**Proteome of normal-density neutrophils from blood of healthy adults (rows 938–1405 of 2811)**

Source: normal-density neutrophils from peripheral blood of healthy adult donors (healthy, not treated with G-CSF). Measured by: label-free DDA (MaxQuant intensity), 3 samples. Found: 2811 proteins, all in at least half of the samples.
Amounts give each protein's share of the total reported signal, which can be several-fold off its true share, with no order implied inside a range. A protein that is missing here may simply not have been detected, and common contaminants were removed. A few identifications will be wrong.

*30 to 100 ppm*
ABHD14B
ABI1
ACAA1
ACAA2
ACADM
ACADVL
ACAT1
ADAM8
ADAR
ADGRE3
ADK
ADPGK
AGO1/AGO3/AGO4
AGTRAP
AHCYL1/AHCYL2
AHSA1
AIF1
AKR7A2
ALPL
ANKFY1
ANO10
AP1S2
AP2M1
API5
APOA1
ARAF
ARF5
ARHGAP30
ARRB1
ATL3
ATP5F1D
ATP5MF
ATP5PB
ATP6V1H
ATRIP
B2M
BABAM2
BANF1
BCL2L15
BLM
BLVRB
BMX
BNIP2
BROX
BTK
C11orf54
CAD
CALCOCO2
CARHSP1
CARS1
CASP3
CAST
CBFB
CBX5
CD101
CD300A
CD55
CD93
CELF2
CHCHD2/CHCHD2P9
CHD4
CHMP4B
CHP1
CLEC5A
CLINT1
CLTA
CMPK1
CNDP2
CNP
CNPY3
COPE
COPS4
COPZ1
COX6B1
CPT1A
CPT2
CRISPLD2
CRKL
CROCC
CSNK2A1/CSNK2A3
CSRP1
CTPS1
CTSB
CTSH
CUL3
CUL5
CWF19L1
CXCR2
CYB5B
CYTH1
DAD1
DAZAP1
DCPS
DCTN2
DDX19B/DDX19A
DDX5
DDX6
DECR1
DENR
DERA
DGKA
DHX29
DIAPH2
DKC1
DNAJB11
DNAJC9
DOCK11
DOCK5
DOK3
DYNC1I2
ECPAS
EDEM1
EDF1
EEA1
EED
EIF2AK2
EIF2S2
EIF2S3/EIF2S3B
EIF3D
EIF3K
EIF3L
EIF3M
EIF4A2
EIF4E
EIF4G2
EIF4H
EIF5
EIF6
ELAVL1
ELOC
ENO2
ENOPH1
EPHX1
EPS15
ERH
ERLIN1
ESYT1
ETF1
FAM98B
FARSB
FCER1G
FDPS
FKBP3
FKBP5
FNTA
FTH1
FYB1
GAA
GALK2
GALNS
GALT
GART
GET3
GGCT
GIMAP4
GLA
GLB1
GLO1
GLTP
GLUD1/GLUD2
GLYR1
GM2A
GMPPA
GMPPB
GMPR2
GNB4
GNG10/DNAJC25
GOT2
GPAT3
GPX1
GRHPR
GRIPAP1
GSDMD
GSTK1
H6PD
HARS1/HARS2
HCFC1
HDAC1
HDDC2
HIP1
HK2
HLA-B
HMGB3
HNRNPLL
HOOK3
HPCAL1/HPCA
HSD17B10
HSPA14
HSPE1
HTATIP2
HYOU1
IARS2
IFI35
IGHA1/IGHA2
IMMT
IMPA2
IPO5
IPO7
IRAK3
KBTBD11
KIF11
KLC1
KRAS
LAMTOR1
LAMTOR2
LANCL1
LAP3
LCP2
LITAF
LNPK
LONP1
LPGAT1
LSM2
LSM8
LTB4R
LUC7L2/FMC1
LYPLA2
MAN2B1
MANF
MAP1S
MAP2K1
MAPK3
MAPKAPK3
MARCKS
MARK2
MARS1
MATR3
MCTS1
MEFV
MFSD10
MGST1
MIEN1
MMP25
MOB1A/MOB1B
MOSPD2
MPST
MTA2
MTAP
NADSYN1
NANS
NCSTN
NDUFA4
NEDD8
NEK9
NIN
NIPBL
NME1
NOP58
NRBP1
NSFL1C
NUDC
NUDT21
NUDT5
NUP155
NUP205
NUTF2
OGDH
OTULINL
PABPN1/BCL2L2
PACS1
PAFAH1B2
PAK1
PAXX
PCBP2
PCNA
PCYOX1
PDLIM7
PDS5A
PDS5B
PECAM1
PEF1
PGRMC2
PHKB
PHPT1
PIP4P2
PITPNA
PKN1
PLCB2
PLD1
PLPBP
POR
PPIP5K2
PPM1A
PPM1B
PPM1F
PPP2R2A
PRDX1
PRPF19
PRPS2
PSMB3
PSMB4
PSMB7
PSMC1
PSMC3
PSMC4
PSMD1
PSMD7
PSMD8
PSPC1
PTPA
PTPN1
PTPN11
PTPN12
PYGB
RAB11FIP1
RAB24
RAB33B
RAB43
RAD23B
RAD50
RALY
RANBP2
RASGRP4
RBM25
RBM8A
RBMX/RBMXL1
RELA
RFLNB
RIN3
RNASEH2A
RO60
RPA1
RPE/RPEL1
RPIA
RPL10A
RPL12
RPL13
RPL14
RPL17
RPL18
RPL18A
RPL22
RPL27A
RPL32
RPL36
RPL5
RPL7A
RPLP0/RPLP0P6
RPRD1B
RPS10-NUDT3
RPS11
RPS12
RPS15A
RPS16
RPS17
RPS18
RPS25
RPS26/RPS26P11
RPS4X
RPS6
RPS6KA3
RPS9
RRAGC/RRAGD
RRBP1
RUVBL1
RUVBL2
SAMHD1
SASH3
SCAMP2
SCFD1
SDHA
SEC22B
SEC23B
SEC24C
SEC63
SF3A1
SF3A2
SF3B2
SFXN1
SH3BP1
SH3GLB1
SH3KBP1
SHMT1
SIGLEC9
SIPA1
SKP1
SLC16A3
SLC25A10
SLC4A2
SMAP2
SMARCA5
SMARCC2
SNRNP70
SNRPA
SNRPA1
SNRPD1
SNRPE
SNRPF
SNX2
SNX27
SNX6
SOD1
SPCS3
SPI1
SPN
SRGN
SRPRB
SRRT
SRSF6
STK26
STRAP
STRN
STT3A
STX3
STX7
STXBP3
SUB1
SUCLA2
SUGT1
SWAP70
SYNE2
SYTL1
TAOK3
TAP1
TAP2
TARDBP
TBC1D5
TBCB
TBCD
THRAP3
TICAM2/TMED7
TIMP2
TLR2
TMA7
TMCO1
TMED10
TMED9
TMEM205
TMEM33
TMEM43
TMEM63A
TNFAIP2
TNFAIP8L2
TOLLIP
TOR1A
TP53I11
TPM1
TPM4
TPP2
TPR
TRIM26
TSG101
TUBB8/TUBB8B
TUT7
TXNDC17
TXNL1
UBE2V1
UBLCP1
UBQLN1
UPF1
USP14
USP7
VAMP3/VAMP2
VBP1
VPS16
VPS26C
VPS28
VPS29
VPS35L
VPS37B
VRK1
VTA1
WASF2
WASHC4
XPNPEP1
XPO7
XPOT
ZZEF1